Title: Homo sapiens ARHGAP20 (Rho GTPase-activating protein 20)

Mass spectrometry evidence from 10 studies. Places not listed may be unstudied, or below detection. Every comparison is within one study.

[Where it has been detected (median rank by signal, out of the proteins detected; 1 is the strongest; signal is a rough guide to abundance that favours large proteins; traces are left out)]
- CD8+ T cell clones  #250 of 2800 (1 study)
- MAST109 cells  #1200 of 8700 (1 study)
- KCNR cells  #1300 of 8700 (1 study)
- Mast97 cells  #1400 of 8700 (1 study)
- SEM cells  #4900 of 8100 (1 study)
- prefrontal cortex  #5500 of 8500 (1 study)
- cultured cancer cells  #5500 of 8300 (1 study)

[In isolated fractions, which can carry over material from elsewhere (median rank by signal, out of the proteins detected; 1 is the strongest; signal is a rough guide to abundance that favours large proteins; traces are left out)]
- pancreatic cancer cell lines, culture medium  #280 of 1800 (1 study)

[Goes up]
- MG132 (from 2 h after infection) vs no MG132, in vaccinia virus infection at 12 h [human HFFF-TERT fibroblasts]: 1.5-fold (n=3)

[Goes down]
- 10 µM TBBPA vs DMSO (4 days) [in vitro differentiated human SGBS adipocytes]: 1.6-fold (n=4)
- 10 µM TBBPA vs DMSO (8 days) [in vitro differentiated human SGBS adipocytes]: 3.4-fold (n=4)
- 10 µM TCBPA vs DMSO (8 days) [in vitro differentiated human SGBS adipocytes]: 1.7-fold (n=4)

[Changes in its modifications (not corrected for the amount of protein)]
- S1151 phosphorylation (Q9P2F6): 10% serum (10 min) vs untreated [human ML-1 cells]: 11-fold higher (n=4)
- S20 phosphorylation (Q9P2F6): 10% serum (10 min) vs untreated [human cardiac myocytes (HCM) in culture]: 2.4-fold higher (n=4)
- S46 phosphorylation (Q9P2F6): 10% serum (10 min) vs untreated [human ML-1 cells]: 1.6-fold higher (n=4)
- S46 phosphorylation (Q9P2F6): 2 µM rosiglitazone vs solvent control [differentiated human SGBS adipocytes at day 12]: 12-fold higher (n=4)
- S704 phosphorylation (Q9P2F6): 10% serum (10 min) vs untreated [human ML-1 cells]: 9.3-fold higher (n=4)
- S828 phosphorylation (Q9P2F6): 2 µM rosiglitazone vs solvent control [differentiated human SGBS adipocytes at day 12]: 6.3-fold higher (n=4)
- S846 phosphorylation (Q9P2F6): 2 µM rosiglitazone vs solvent control [differentiated human SGBS adipocytes at day 12]: 17-fold higher (n=4)